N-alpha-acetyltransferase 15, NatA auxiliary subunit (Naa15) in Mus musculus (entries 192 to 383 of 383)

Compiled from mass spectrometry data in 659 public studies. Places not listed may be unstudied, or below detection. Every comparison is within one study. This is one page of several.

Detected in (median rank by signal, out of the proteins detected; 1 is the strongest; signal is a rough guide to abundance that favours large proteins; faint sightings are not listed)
8-cell embryo	#1300 of 3900 (2 studies)
forepaw	#1200 of 3500 (1 study)
peritoneal mast cells	#1400 of 4700 (1 study)
late 2-cell embryo	#1500 of 5200 (2 studies, 1300 to 1700)
nucleus pulposus	#1400 of 4300 (1 study)
thoracic aorta	#1900 of 7900 (1 study)
C2C12 myoblasts	#880 of 1700 (1 study)
skeletal muscle	#1300 of 3700 (11 studies, middle half 1100 to 1900)
kidney tubules	#1700 of 6100 (2 studies, 1600 to 1800)
stomach	#1900 of 7700 (3 studies, 1400 to 2100)
cortico-hippocampal neurons	#1300 of 3800 (1 study)
large intestine	#1800 of 7300 (1 study)
microglia	#1600 of 5600 (10 studies, middle half 1400 to 2100)
right ventricle	#1600 of 4900 (3 studies, 1200 to 1700)
GT1-7 cells	#1400 of 3700 (1 study)
Hepa 1-6 cells	#1800 of 6100 (2 studies, 450 to 3100)
glomerulus	#1500 of 4200 (3 studies, 1400 to 2300)
bone marrow-derived dendritic cells (Mus musculus with Murine coronavirus)	#1100 of 2600 (1 study)
epididymal white adipose tissue	#1700 of 5500 (4 studies, 1300 to 2600)
dentate gyrus granule cell layer	#1400 of 3700 (1 study)
soleus muscle	#1600 of 4600 (4 studies, 820 to 2700)
pancreatic islets	#1800 of 5900 (5 studies, 1600 to 2400)
Hoxb8-derived macrophages	#1600 of 5100 (2 studies, 1400 to 1900)
colon	#1400 of 3900 (9 studies, middle half 1400 to 1500)
MII oocytes	#1700 of 5200 (2 studies, 1600 to 1700)
lung neutrophils	#1500 of 4000 (2 studies, 1400 to 1500)
corpus callosum	#1700 of 5100 (2 studies, 1300 to 2000)
marginal zone B cells	#1600 of 4900 (1 study)
splenic marginal zone B cells	#1600 of 4900 (1 study)
full-grown oocytes	#1400 of 3800 (2 studies, 1400 to 1500)
gonadal adipose tissue	#1900 of 6400 (1 study)
cortex	#1700 of 5400 (2 studies, 1300 to 2200)
mammary tumor cells	#1200 of 2800 (2 studies, 670 to 1800)
cerebral cortex	#1700 of 5000 (13 studies, middle half 1100 to 2100)
pancreas	#2100 of 7400 (2 studies, 1900 to 2200)
brown adipose tissue	#1600 of 4700 (7 studies, 750 to 2300)
bone marrow-derived macrophages (Mus musculus with Mycobacterium avium)	#1100 of 2100 (1 study)
fetal liver HSPCs	#1500 of 3800 (1 study)
late 1-cell embryo	#1700 of 5200 (2 studies, 1600 to 1900)
bone marrow-derived dendritic cells	#1300 of 2900 (2 studies)
liver	#1700 of 5100 (76 studies, middle half 1200 to 1900)
rectus femoris muscle	#1300 of 2700 (1 study)
lung	#1900 of 6300 (15 studies, middle half 1700 to 2400)
intestinal epithelial cells	#2100 of 7300 (1 study)
peritoneal macrophages	#2100 of 6800 (1 study)
hippocampus	#1700 of 4700 (32 studies, middle half 1400 to 2100)
sciatic nerve	#2100 of 6700 (4 studies, 1800 to 3000)
kidney	#1900 of 5700 (21 studies, middle half 1100 to 2300)
heart	#1700 of 4300 (24 studies, middle half 1400 to 2100)
hypothalamus	#2000 of 6200 (6 studies, 1300 to 2700)
intestinal organoids	#1700 of 4600 (3 studies, 840 to 1800)
ear dermis	#1100 of 2000 (1 study)
muscle	#1500 of 3500 (2 studies, 1500 to 1600)
C2C12 myotubes	#1600 of 3800 (3 studies, 1100 to 2000)
calvaria	#1800 of 4600 (1 study)
subcutaneous white adipose tissue	#2100 of 6100 (3 studies, 1900 to 2200)
splenic CD4+ T cells	#1100 of 1700 (1 study)
forearm bone	#2100 of 6400 (1 study)
femur	#2200 of 6200 (1 study)
quadriceps muscle	#1500 of 3100 (3 studies, 900 to 2400)
retina	#1900 of 4800 (7 studies, 500 to 3700)
back skin dermis	#1200 of 1900 (1 study)
olfactory bulb	#2000 of 5200 (2 studies, 1900 to 2100)
RIL-175 cells	#1200 of 1900 (1 study)
submandibular gland	#1700 of 3900 (1 study)
glomerular endothelial cells	#1800 of 4000 (1 study)
oocytes	#1700 of 3700 (3 studies, 700 to 1800)
gastrocnemius muscle	#1600 of 3400 (5 studies, 1100 to 2200)
pelvis	#2200 of 6100 (1 study)
brainstem	#1600 of 3300 (1 study)
2-cell embryo	#1400 of 2200 (1 study)
adipose tissue	#2300 of 6500 (1 study)
cecum	#1900 of 4200 (1 study)
striatum	#2200 of 5700 (7 studies, 570 to 3000)
ventral tegmental area	#1700 of 3200 (1 study)
superior mesenteric artery	#1500 of 2400 (1 study)
mesangial cells	#1800 of 3500 (1 study)
tibialis anterior muscle	#1700 of 3000 (1 study)
splenic red pulp macrophages	#2500 of 6400 (1 study)
intestine	#2800 of 7600 (3 studies, 920 to 3400)
nucleus accumbens	#2400 of 5400 (1 study)
sublingual gland	#2000 of 3900 (1 study)
spinal cord	#2000 of 3500 (3 studies, 1900 to 2100)
dentate gyrus	#2300 of 4700 (1 study)
mast cells	#2800 of 6600 (1 study)
colon epithelium (Mus musculus with Citrobacter rodentium)	#2800 of 6300 (1 study)
primary hepatocytes	#2500 of 4900 (2 studies, 1600 to 3300)
lymph node fibroblastic reticular cells	#1900 of 2800 (1 study)
3T3-L1 adipocytes	#2000 of 3000 (1 study)
spleen T cells	#2200 of 3300 (1 study)
cortical GFP-negative cells	#2500 of 3900 (2 studies, 1800 to 3200)
Hoxb8-derived neutrophils	#2600 of 3900 (1 study)
brain endothelial cells	#3300 of 6400 (2 studies, 3000 to 3700)

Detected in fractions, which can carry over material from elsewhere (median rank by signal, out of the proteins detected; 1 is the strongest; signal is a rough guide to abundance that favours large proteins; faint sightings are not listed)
embryonic fibroblasts, chromatin gradient fraction 5	#62 of 570 (1 study)
J774 macrophages, light membranes	#220 of 3100 (1 study)
SCLC cells, extracellular vesicles	#200 of 2300 (1 study)
embryonic stem cells, cytosol	#350 of 3300 (1 study)
dermal microvascular endothelial cells, extracellular vesicles	#370 of 3300 (1 study)
gastrocnemius muscle, soluble fraction	#430 of 4300 (1 study)
MH-S cells, extracellular vesicles	#440 of 4300 (1 study)
embryonic fibroblasts, chromatin gradient fraction 4	#300 of 1900 (1 study)
primary myoblasts, cytoplasm	#540 of 3800 (1 study)
T-cell blasts, exosomes	#540 of 3500 (1 study)
mesothelial cells, cytosol	#610 of 4200 (1 study)
pancreatic cancer cells, culture medium	#550 of 2800 (1 study)
cytotoxic T cells, extracellular vesicles	#410 of 1500 (1 study)
small intestinal epithelial cells, cytosol	#740 of 4900 (1 study)
embryonic fibroblasts, cytoplasm	#470 of 2000 (1 study)
pancreas, soluble fraction	#670 of 4000 (1 study)
C2C12 cells, cytoplasm	#900 of 6900 (1 study)
bone marrow, cytoplasm	#980 of 7300 (1 study)
hepatic stellate cells, cytosol	#680 of 3100 (1 study)
heart left ventricle, soluble fraction	#750 of 3800 (1 study)
iKras PDAC cells, OOPS organic phase	#660 of 2800 (1 study)
embryonic stem cells, nucleus	#830 of 4200 (1 study)
iKras PDAC cells, RNA-bound proteins (OOPS interface)	#600 of 2200 (1 study)
liver, post-nuclear supernatant	#820 of 3800 (1 study)
intestinal organoids, mitochondria	#690 of 2700 (1 study)
cancer-associated fibroblasts, culture medium	#780 of 3400 (1 study)
brain endothelial cells, extracellular vesicles	#980 of 4900 (1 study)
stem cells, chromatin	#910 of 4300 (1 study)
brown adipocytes, mitochondria	#820 of 3200 (1 study)
embryonic stem cells, nuclear extract	#750 of 2700 (1 study)
brown adipose tissue, mitochondria	#1000 of 4300 (1 study)
embryonic fibroblasts, membranes	#950 of 3700 (1 study)
liver, cytoplasm	#1300 of 6600 (1 study)
cerebral cortex, cytosol	#1400 of 8200 (1 study)
hippocampus, cytosol	#1400 of 7800 (1 study)
mesothelial cells, membranes	#1200 of 6000 (1 study)
T-cell blasts, T-cell immunological synaptosomes	#970 of 3300 (1 study)
bone marrow neutrophils, neutrophil extracellular traps	#1200 of 4600 (1 study)
bone marrow neutrophils, neutrophil extracellular traps (Mus musculus with SFTS virus)	#1200 of 4200 (1 study)
cerebral cortex, synaptoneurosomes	#1700 of 8600 (1 study)
epiblast stem cells, chromatin	#1200 of 4000 (1 study)
cortical neuron soma, soma	#1500 of 5800 (1 study)
bone marrow, membranes	#2200 of 8500 (1 study)
brain microvessels, microvascular fragments	#2300 of 9100 (1 study)

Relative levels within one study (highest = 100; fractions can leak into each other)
thymus 100, spleen 34, kidney 1
blastocyst 100, morula 64, 8-cell embryo 56, 4-cell embryo 45, down to late 1-cell embryo 32
BV-2 cells 100, cultured microglia 77, microglia 46
bone marrow 100, spleen 78, stomach 58, brain 51, down to heart 22
paw skin 100, dorsal root ganglion 70, dorsal spinal cord 37, sciatic nerve 31
fractions of neural stem cells: cytosol 100, whole 54, nucleus 22
fractions of 4T1 cells: large extracellular vesicles 100, 2800 g pellet 86, small extracellular vesicles 57, blebbisomes 54, down to motile vesicles 9

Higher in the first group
LPS + IL-4 stimulation vs naive — primary B cells from mouse lymph nodes, activated in culture — 2.7× (n=3)
activated vs naive — primary B cells from mouse lymph nodes — 3.2× (n=3)
LPS and IL-4 (24 h) vs naive — CD19+ B cells sorted from lymph nodes of adult C57BL/6 mice — 2.3× (n=3)
anti-CD40 + IL-4 (40 h) vs naive — B cells purified from lymph nodes of adult C57BL/6 mice — 1.9× (n=3)
anti-IgM (40 h) vs naive — B cells purified from lymph nodes of adult C57BL/6 mice — 2.3× (n=3)
anti-IgM + anti-CD40 (40 h) vs naive — B cells purified from lymph nodes of adult C57BL/6 mice — 2.3× (n=3)
anti-IgM + anti-CD40 + IL-4 (40 h) vs naive — B cells purified from lymph nodes of adult C57BL/6 mice — 2.4× (n=3)
anti-IgM + IL-4 (40 h) vs naive — B cells purified from lymph nodes of adult C57BL/6 mice — 2.2× (n=3)
blastocyst vs full-grown oocyte — blastocysts from C57BL/6J female x PWK/PhJ male mice, cultured in vitro from 8-cell embryos vs full-grown oocytes of C57BL/6J female mice — 2.5× (n=2)
CD3/CD28 stimulation for 48 h vs not stimulated, Foxk1 knockout — CD8+ T cells from wild-type mice — 2.2× (n=4)
day 3 vs day 0 of reprogramming, wild-type — mouse embryonic fibroblasts and early iPSC colonies during reprogramming with Yamanaka factors — 1.7× (n=3)
day 3 vs day 0 of reprogramming, CYLD-deficient — mouse embryonic fibroblasts and early iPSC colonies during reprogramming with Yamanaka factors — 1.9× (n=3)
4 weeks high-fat diet then 4 weeks chow vs 8 weeks regular chow — epididymal visceral white adipose tissue of mice — 2.7× (n=5)
Bud23 knockout (Mck-Cre) vs Cre-negative littermate control — hearts of 26-day-old Bud23 fl/fl mice — 2.5× (n=3)
cardiac-specific Cox10 knockout vs wild type — heart of young mice — 1.4× (n=5)
LPS (6 h) vs untreated — immortalized mouse macrophages (wild type) — 1.8× (n=3)
LPS (24 h) vs untreated — immortalized mouse macrophages (wild type) — 1.7× (n=3)
8F mini-oocytes (day 21) vs in vivo fully grown oocytes — oocyte-like cells (mini-oocytes) induced in culture from mouse embryonic stem cells vs fully grown oocytes collected from ovaries of mice — 1.6× (n=3)
24 h activation with anti-CD3/CD28 vs resting, young mice — naive CD4+ T cells purified from spleens of mice — 1.9× (n=3)
DMXAA (4 h) vs DMSO — serum-free conditioned medium of mouse RAW264.7 macrophage cells — 1.7× (n=3)
Maea conditional knockout (Vav1-Cre) vs wild type — sorted blood reticulocytes of mice — 1.3× (n=2)

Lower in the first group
CRM12 C. rodentium-attached cells (6 dpi) vs uninfected — EpCAM+ colonic epithelial cells sorted from distal colon of C57BL/6 mice — 1.4× (n=3)
CYLD-deficient vs wild-type, day 3 of reprogramming — mouse embryonic fibroblasts and early iPSC colonies during reprogramming with Yamanaka factors — 1.7× (n=3)
CYLD-deficient vs wild-type, day 4 of reprogramming — mouse embryonic fibroblasts and early iPSC colonies during reprogramming with Yamanaka factors — 1.8× (n=3)
day 4 neutrophils vs day 0 progenitors, control cells — neutrophils differentiated from mouse Hoxb8 cells for 4 days vs mouse Hoxb8 cell-derived progenitors, before differentiation — 2.6× (n=3)
day 21 vs day 7 of osteogenic differentiation — matrix vesicles isolated from extracellular matrix of MC3T3-E1 mouse osteoblast cultures — 2.2× (n=3)
postnatal day 15 vs day 10 — oocytes isolated from mouse ovaries — 2× (n=6)
CAG-TFAM overexpression vs control — skeletal muscle of C57BL/6N mice — 1.7× (n=4)
smooth muscle-specific LRP1 knockout vs wild type — superior mesenteric artery of 14-week-old mice — quantified only in wild type (n=4)

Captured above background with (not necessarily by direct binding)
Mta3-FLAG pull-down vs untagged control pull-down — anti-FLAG pull-downs from nuclear extracts of mouse E14 embryonic stem cells — quantified only in Mta3 bait (n=3, technical repeats)

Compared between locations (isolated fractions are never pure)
MoVes vs small EVs — extracellular vesicles from mouse 4T1 breast cancer cells — 5.5× lower (n=3)
MoVes vs large EVs — extracellular vesicles from mouse 4T1 breast cancer cells — 12× lower (n=3)
brain capillary fraction vs whole brain lysate — Mus musculus — 2.7× lower (n=4)
dorsal spinal cord vs dorsal root ganglia — Mus musculus — 1.9× lower (n=6)
kidney vs liver, ZT7 — Mus musculus nuclear extract — 1.6× lower (n=3)
liver vs brain — Mus musculus — 1.3× higher (n=2)
lung vs liver, ZT7 — Mus musculus nuclear extract — 1.7× lower (n=3)
nucleus vs whole cell input — mouse neural stem cells — 2.4× lower (n=4)
nucleus vs cytosol — mouse neural stem cells — 4.4× lower (n=4)
outer nuclear layer vs photoreceptor segments, in control mice — Mus musculus — 2.1× lower (n=6)
epithelial cell-enriched fraction vs whole jejunum tissue — Mus musculus — 1.5× lower (n=9)
TIS vs parental cell lysate — Mus musculus T-cell blasts — 3.7× lower (n=3)
exosomes vs parental cell lysate — Mus musculus T-cell blasts — 2.7× lower (n=3)
TIS vs parental cell lysate — Mus musculus T-cell blasts — 2.3× lower (n=3)
thymus vs spleen — Mus musculus — 2.6× higher (n=3)

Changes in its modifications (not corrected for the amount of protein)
S588 phosphorylation (Q80UM3): JAK2 V617F vs wild-type JAK2, both untreated — mouse Ba/F3 pro-B cells expressing JAK2 — quantified only in WT untreated (n=4)
S588 phosphorylation (Q80UM3): long-acting glucagon analogue vs vehicle, chow diet — liver of mice — 1.5× higher (n=4)
S588 phosphorylation (Q80UM3): 32 °C vs 37 °C, both in 350 mOsm/l medium — quiescent primary lung fibroblasts from mice, grown to confluence in culture — 1.4× lower (n=2)